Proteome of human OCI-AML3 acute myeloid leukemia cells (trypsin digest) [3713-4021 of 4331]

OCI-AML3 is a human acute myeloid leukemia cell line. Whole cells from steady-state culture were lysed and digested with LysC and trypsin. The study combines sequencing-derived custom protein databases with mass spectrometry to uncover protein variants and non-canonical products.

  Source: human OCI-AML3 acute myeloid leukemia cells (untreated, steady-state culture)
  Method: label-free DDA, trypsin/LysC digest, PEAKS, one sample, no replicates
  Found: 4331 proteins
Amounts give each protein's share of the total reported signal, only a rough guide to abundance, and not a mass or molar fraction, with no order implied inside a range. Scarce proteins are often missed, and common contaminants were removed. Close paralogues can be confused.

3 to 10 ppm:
Gene	Description
ADGRA2	Adhesion G protein-coupled receptor A2
AGMAT	Guanidino acid hydrolase, mitochondrial
AKR1C3	Aldo-keto reductase family 1 member C3
ANAPC13	Anaphase-promoting complex subunit 13
ANAPC4	Anaphase-promoting complex subunit 4
ANTXR2	Anthrax toxin receptor 2
ARID1B	AT-rich interactive domain-containing protein 1B
ARMC8	Armadillo repeat-containing protein 8
ASF1A	Histone chaperone ASF1A
ATP13A3	Polyamine-transporting ATPase 13A3
ATP5IF1	ATPase inhibitor, mitochondrial
BLOC1S2	Biogenesis of lysosome-related organelles complex 1 subunit 2
BPGM	Bisphosphoglycerate mutase
BST1	ADP-ribosyl cyclase/cyclic ADP-ribose hydrolase 2
C1D	Nuclear nucleic acid-binding protein C1D
C2CD5	C2 domain-containing protein 5
CBX6	Chromobox protein homolog 6
CC2D1B	Coiled-coil and C2 domain-containing protein 1B
CCDC18	Coiled-coil domain-containing protein 18
CCNL1	Cyclin-L1
CCR2	C-C chemokine receptor type 2
CD86	T-lymphocyte activation antigen CD86
CDC25C	M-phase inducer phosphatase 3
CDC34	Ubiquitin-conjugating enzyme E2 R1
CDCA3	Cell division cycle-associated protein 3
CDK5RAP2	CDK5 regulatory subunit-associated protein 2
CENPU	Centromere protein U
CEP350	Centrosome-associated protein 350
CHCHD6	MICOS complex subunit MIC25
CMTR1	Cap-specific mRNA (nucleoside-2'-O-)-methyltransferase 1
CNNM3	Metal transporter CNNM3
COMMD1	COMM domain-containing protein 1
COPS4	COP9 signalosome complex subunit 4
COX19	Cytochrome c oxidase assembly protein COX19
CWC25	Pre-mRNA-splicing factor CWC25 homolog
CXorf38	Uncharacterized protein CXorf38
DCAF6	DDB1- and CUL4-associated factor 6
DDHD2	Triacylglycerol hydrolase DDHD2
DGKZ	Diacylglycerol kinase zeta
DHRS11	Dehydrogenase/reductase SDR family member 11
DMAC2L	ATP synthase subunit s, mitochondrial
DNTTIP1	Deoxynucleotidyltransferase terminal-interacting protein 1
DTNBP1	Dysbindin
DUSP11	RNA/RNP complex-1-interacting phosphatase
EGLN1	Egl nine homolog 1
EHHADH	Peroxisomal bifunctional enzyme
EIF4EBP3	Eukaryotic translation initiation factor 4E-binding protein 3
ELP2	Elongator complex protein 2
ENO2	Gamma-enolase
ERBIN	Erbin
ESYT1	Extended synaptotagmin-1
EXOSC5	Exosome complex component RRP46
FAM114A2	Protein FAM114A2
FAM204A	Protein FAM204A
FAM20B	Glycosaminoglycan xylosylkinase
FBXL19	F-box/LRR-repeat protein 19
FLI1	Friend leukemia integration 1 transcription factor
FNDC3B	Fibronectin type III domain-containing protein 3B
FOXP4	Forkhead box protein P4
FYTTD1	UAP56-interacting factor
GCLC	Glutamate--cysteine ligase catalytic subunit
GEMIN2	Gem-associated protein 2
GGT1	Glutathione hydrolase 1 proenzyme
GMNN	Geminin
GSTCD	Glutathione S-transferase C-terminal domain-containing protein
GTF2H3	General transcription factor IIH subunit 3
HECTD1	E3 ubiquitin-protein ligase HECTD1
HELZ	Probable helicase with zinc finger domain
HIRIP3	HIRA-interacting protein 3
HMG20A	High mobility group protein 20A
HMGCR	3-hydroxy-3-methylglutaryl-coenzyme A reductase
HSCB	Iron-sulfur cluster co-chaperone protein HscB
IER3IP1	Immediate early response 3-interacting protein 1
IFRD2	Interferon-related developmental regulator 2
IGF2BP1	Insulin-like growth factor 2 mRNA-binding protein 1
ILF3	Interleukin enhancer-binding factor 3
IMPACT	Protein IMPACT
INPP5K	Inositol polyphosphate 5-phosphatase K
INTS6	Integrator complex subunit 6
ISCA1	Iron-sulfur cluster assembly 1 homolog, mitochondrial
JADE2	E3 ubiquitin-protein ligase Jade-2
KIF13B	Kinesin-like protein KIF13B
KIF1C	Kinesin-like protein KIF1C
KIN	DNA/RNA-binding protein KIN17
KLC1	Kinesin light chain 1
LIN9	Protein lin-9 homolog
LYRM7	Complex III assembly factor LYRM7
LZIC	Protein LZIC
MAGT1	Dolichyl-diphosphooligosaccharide--protein glycosyltransferase subunit MAGT1
MCRS1	Microspherule protein 1
MED12	Mediator of RNA polymerase II transcription subunit 12
MED31	Mediator of RNA polymerase II transcription subunit 31
MED8	Mediator of RNA polymerase II transcription subunit 8
MEFV	Pyrin
MKRN2	E3 ubiquitin-protein ligase makorin-2
MLX	Max-like protein X
MRPL47	Large ribosomal subunit protein uL29m
MSTO1	Protein misato homolog 1
MTCL2	Microtubule cross-linking factor 2
MTRES1	Mitochondrial transcription rescue factor 1
MTSS2	Protein MTSS 2
NAB2	NGFI-A-binding protein 2
NAPG	Gamma-soluble NSF attachment protein
NDRG3	Protein NDRG3
NDUFS7	NADH dehydrogenase [ubiquinone] iron-sulfur protein 7, mitochondrial
NELFB	Negative elongation factor B
NFRKB	Nuclear factor related to kappa-B-binding protein
NFX1	Transcriptional repressor NF-X1
NQO2	Ribosyldihydronicotinamide dehydrogenase [quinone]
NSUN6	tRNA (cytosine(72)-C(5))-methyltransferase NSUN6
NT5C3A	Cytosolic 5'-nucleotidase 3A
ODF2	Outer dense fiber protein 2
ODR4	Protein odr-4 homolog
PAAF1	Proteasomal ATPase-associated factor 1
PARS2	Probable proline--tRNA ligase, mitochondrial
PEX6	Peroxisomal ATPase PEX6
PHF10	PHD finger protein 10
PHLDA3	Pleckstrin homology-like domain family A member 3
PHRF1	PHD and RING finger domain-containing protein 1
PIGG	GPI ethanolamine phosphate transferase 2, catalytic subunit
PIGO	GPI ethanolamine phosphate transferase 3, catalytic subunit
PIP4K2B	Phosphatidylinositol 5-phosphate 4-kinase type-2 beta
POFUT1	GDP-fucose protein O-fucosyltransferase 1
POLA2	DNA polymerase alpha subunit B
POLK	DNA polymerase kappa
POLR1D	DNA-directed RNA polymerases I and III subunit RPAC2
POLR3A	DNA-directed RNA polymerase III subunit RPC1
POLR3F	DNA-directed RNA polymerase III subunit RPC6
PPCDC	Phosphopantothenoylcysteine decarboxylase
PPP1R27	Protein phosphatase 1 regulatory subunit 27
PTPRR	Receptor-type tyrosine-protein phosphatase R
RAB2B	Ras-related protein Rab-2B
RAB3D	Ras-related protein Rab-3D
RAB9A	Ras-related protein Rab-9A
RABAC1	Prenylated Rab acceptor protein 1
RANBP10	Ran-binding protein 10
RBFOX2	RNA binding protein fox-1 homolog 2
RECQL4	ATP-dependent DNA helicase Q4
RECQL5	ATP-dependent DNA helicase Q5
RFT1	Man(5)GlcNAc(2)-PP-dolichol translocation protein RFT1
RGPD2	RANBP2-like and GRIP domain-containing protein 2
RGS10	Regulator of G-protein signaling 10
RNF185	E3 ubiquitin-protein ligase RNF185
RNF2	E3 ubiquitin-protein ligase RING2
RPAP2	Putative RNA polymerase II subunit B1 CTD phosphatase RPAP2
RRBP1	Ribosome-binding protein 1
RTF2	Replication termination factor 2
RUSF1	RUS family member 1
S100A10	Protein S100-A10
SBF1	Myotubularin-related protein 5
SCLT1	Sodium channel and clathrin linker 1
SCPEP1	Retinoid-inducible serine carboxypeptidase
SDCBP	Syntenin-1
SFMBT2	Scm-like with four MBT domains protein 2
SFXN2	Sideroflexin-2
SGPL1	Sphingosine-1-phosphate lyase 1
SINHCAF	SIN3-HDAC complex-associated factor
SLAIN1	SLAIN motif-containing protein 1
SLC19A1	Reduced folate transporter
SLC26A6	Solute carrier family 26 member 6
SLC38A1	Sodium-coupled neutral amino acid symporter 1
SLC38A10	Solute carrier family 38 member 10
SLC38A9	Neutral amino acid transporter 9
SLC5A6	Sodium-dependent multivitamin transporter
SLC7A11	Cystine/glutamate transporter
SMYD3	Histone-lysine N-methyltransferase SMYD3
SPRYD7	SPRY domain-containing protein 7
STK32C	Serine/threonine-protein kinase 32C
STX6	Syntaxin-6
TAF12	Transcription initiation factor TFIID subunit 12
TBC1D4	TBC1 domain family member 4
TCEAL1	Transcription elongation factor A protein-like 1
TENT2	Poly(A) RNA polymerase GLD2
TEX30	Testis-expressed protein 30
TIMM29	Mitochondrial import inner membrane translocase subunit Tim29
TMEM209	Transmembrane protein 209
TMEM70	Transmembrane protein 70, mitochondrial
TMF1	TATA element modulatory factor
TNFAIP8L2	Tumor necrosis factor alpha-induced protein 8-like protein 2
TOP3B	DNA topoisomerase 3-beta-1
TOR1A	Torsin-1A
TRAF2	TNF receptor-associated factor 2
TRAPPC1	Trafficking protein particle complex subunit 1
TRAPPC6A	Trafficking protein particle complex subunit 6A
TRIB3	Tribbles homolog 3
TSC2	Tuberin
TSEN2	tRNA-splicing endonuclease subunit Sen2
TSEN34	tRNA-splicing endonuclease subunit Sen34
TUBGCP6	Gamma-tubulin complex component 6
TYK2	Non-receptor tyrosine-protein kinase TYK2
UBAC1	Ubiquitin-associated domain-containing protein 1
UBE2H	Ubiquitin-conjugating enzyme E2 H
UQCC1	Ubiquinol-cytochrome c reductase complex assembly factor 1
USP48	Ubiquitin carboxyl-terminal hydrolase 48
VAMP4	Vesicle-associated membrane protein 4
VAT1	Synaptic vesicle membrane protein VAT-1 homolog
VRK3	Serine/threonine-protein kinase VRK3
WASH3P	Putative WAS protein family homolog 3
WDR24	GATOR2 complex protein WDR24
XYLB	Xylulose kinase
YRDC	Threonylcarbamoyl-AMP synthase
ZFAND5	AN1-type zinc finger protein 5
ZNF131	Zinc finger protein 131
ZNF316	Zinc finger protein 316
ZNF346	Zinc finger protein 346
ZNF579	Zinc finger protein 579
ZNF8	Zinc finger protein 8
ZNF865	Zinc finger protein 865
ZWILCH	Protein zwilch homolog

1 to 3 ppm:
Gene name	Name
ABL1	Tyrosine-protein kinase ABL1
AFTPH	Aftiphilin
AGPAT1	1-acyl-sn-glycerol-3-phosphate acyltransferase alpha
AP1S1	AP-1 complex subunit sigma-1A
AP3M2	AP-3 complex subunit mu-2
ARFGAP1	ADP-ribosylation factor GTPase-activating protein 1
ARHGAP18	Rho GTPase-activating protein 18
ATG13	Autophagy-related protein 13
ATP6V0D1	V-type proton ATPase subunit d 1
AUH	Methylglutaconyl-CoA hydratase, mitochondrial
AURKA	Aurora kinase A
BCR	Breakpoint cluster region protein
BRCC3	Lys-63-specific deubiquitinase BRCC36
BTN2A1	Butyrophilin subfamily 2 member A1
CAMKK2	Calcium/calmodulin-dependent protein kinase kinase 2
CBX8	Chromobox protein homolog 8
CD70	CD70 antigen
CDC42BPA	Serine/threonine-protein kinase MRCK alpha
CDIPT	CDP-diacylglycerol--inositol 3-phosphatidyltransferase
CDS2	Phosphatidate cytidylyltransferase 2
CETN2	Centrin-2
CHAC2	Glutathione-specific gamma-glutamylcyclotransferase 2
CHMP2A	Charged multivesicular body protein 2a
CPD	Carboxypeptidase D
CTDSP1	Carboxy-terminal domain RNA polymerase II polypeptide A small phosphatase 1
CYRIA	CYFIP-related Rac1 interactor A
DGKE	Diacylglycerol kinase epsilon
DHX40	Probable ATP-dependent RNA helicase DHX40
DUS2	tRNA-dihydrouridine(20) synthase [NAD(P)+]-like
EMC7	Endoplasmic reticulum membrane protein complex subunit 7
ERAP2	Endoplasmic reticulum aminopeptidase 2
ERCC5	DNA excision repair protein ERCC-5
GUSB	Beta-glucuronidase
HMG20B	SWI/SNF-related matrix-associated actin-dependent regulator of chromatin subfamily E member 1-related
HMGN2	Non-histone chromosomal protein HMG-17
IL17RA	Interleukin-17 receptor A
JAG1	Protein jagged-1
KANK2	KN motif and ankyrin repeat domain-containing protein 2
KHNYN	Protein KHNYN
KLC2	Kinesin light chain 2
KRHB5_HUMAN	
L3HYPDH	Trans-3-hydroxy-L-proline dehydratase
MAP3K2	Mitogen-activated protein kinase kinase kinase 2
MINPP1	Multiple inositol polyphosphate phosphatase 1
MROH1	Maestro heat-like repeat-containing protein family member 1
NAA80	N-alpha-acetyltransferase 80
NABP2	SOSS complex subunit B1
NCR3LG1	Natural cytotoxicity triggering receptor 3 ligand 1
NELFCD	Negative elongation factor C/D
NFATC2IP	NFATC2-interacting protein
NUBPL	Iron-sulfur cluster transfer protein NUBPL
OSBPL1A	Oxysterol-binding protein-related protein 1
PACC1	Proton-activated chloride channel
PACSIN3	Protein kinase C and casein kinase substrate in neurons protein 3
PCYOX1	Prenylcysteine oxidase 1
PGM3	Phosphoacetylglucosamine mutase
PIEZO1	Piezo-type mechanosensitive ion channel component 1
PIK3R2	Phosphatidylinositol 3-kinase regulatory subunit beta
PITPNA	Phosphatidylinositol transfer protein alpha isoform
PMS1	PMS1 protein homolog 1
POC5	Centrosomal protein POC5
POMP	Proteasome maturation protein
PRKAG1	5'-AMP-activated protein kinase subunit gamma-1
PTGIS	Prostacyclin synthase
PTK7	Inactive tyrosine-protein kinase 7
PXMP2	Peroxisomal membrane protein 2
RAD54B	DNA repair and recombination protein RAD54B
RALGAPB	Ral GTPase-activating protein subunit beta
RBIS	Ribosomal biogenesis factor
RBL1	Retinoblastoma-like protein 1
RBM45	RNA-binding protein 45
REXO1	RNA exonuclease 1 homolog
RGS19	Regulator of G-protein signaling 19
RNF113A	E3 ubiquitin-protein ligase RNF113A
SAC3D1	SAC3 domain-containing protein 1
SEPHS2	Selenide, water dikinase 2
SHPRH	E3 ubiquitin-protein ligase SHPRH
SIGLEC1	Sialoadhesin
SMURF2	E3 ubiquitin-protein ligase SMURF2
SOAT1	Sterol O-acyltransferase 1
SON	Protein SON
SYT2	Synaptotagmin-2
TAF6L	TAF6-like RNA polymerase II p300/CBP-associated factor-associated factor 65 kDa subunit 6L
TANGO2	Transport and Golgi organization protein 2 homolog
TBCEL	Tubulin-specific chaperone cofactor E-like protein
TCEAL4	Transcription elongation factor A protein-like 4
TGOLN2	Trans-Golgi network integral membrane protein 2
TMC6	Transmembrane channel-like protein 6
TRAPPC11	Trafficking protein particle complex subunit 11
TRAPPC9	Trafficking protein particle complex subunit 9
TRIP4	Activating signal cointegrator 1
TRUB2	Pseudouridylate synthase TRUB2, mitochondrial
USP25	Ubiquitin carboxyl-terminal hydrolase 25
WDR6	tRNA (34-2'-O)-methyltransferase regulator WDR6
WDR89	WD repeat-containing protein 89
ZBTB11	Zinc finger and BTB domain-containing protein 11
ZBTB7B	Zinc finger and BTB domain-containing protein 7B
ZMPSTE24	CAAX prenyl protease 1 homolog
ZNF592	Zinc finger protein 592
ZNF7	Zinc finger protein 7